## MLEC Malectin in Canis lupus

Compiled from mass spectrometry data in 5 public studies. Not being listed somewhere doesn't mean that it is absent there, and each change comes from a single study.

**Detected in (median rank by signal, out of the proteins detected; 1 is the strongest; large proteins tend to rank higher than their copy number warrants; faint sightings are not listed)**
cerebrospinal fluid  rank 470 of 1000 (1 study)
mammary tumor  rank 1000 of 2000 (1 study)
endothelial colony-forming cells  rank 3400 of 7200 (1 study)

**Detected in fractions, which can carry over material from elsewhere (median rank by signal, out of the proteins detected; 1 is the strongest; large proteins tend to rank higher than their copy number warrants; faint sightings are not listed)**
ileum, mucus  rank 500 of 3100 (1 study)
duodenum, mucus  rank 600 of 3300 (1 study)
proximal colon, mucus  rank 640 of 3200 (1 study)
jejunum, mucus  rank 660 of 3500 (1 study)
distal colon, mucus  rank 690 of 3600 (1 study)
cecum, mucus  rank 770 of 2700 (1 study)

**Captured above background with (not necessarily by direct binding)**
claudin 15 pull-down vs GFP alone, in anti-GFP pull-downs from MDCK-C7 cells expressing tagged human claudins or GFP: 29-fold (n=4)
claudin 18.1 pull-down vs GFP alone, in anti-GFP pull-downs from MDCK-C7 cells expressing tagged human claudins or GFP: 3-fold (n=4)
claudin 18.2 pull-down vs GFP alone, in anti-GFP pull-downs from MDCK-C7 cells expressing tagged human claudins or GFP: 2.9-fold (n=4)

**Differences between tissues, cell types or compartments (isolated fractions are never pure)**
SEC fraction 3 (EV-enriched) vs intact CSF, in pooled cerebrospinal fluid from dogs: 5.6-fold lower (n=3)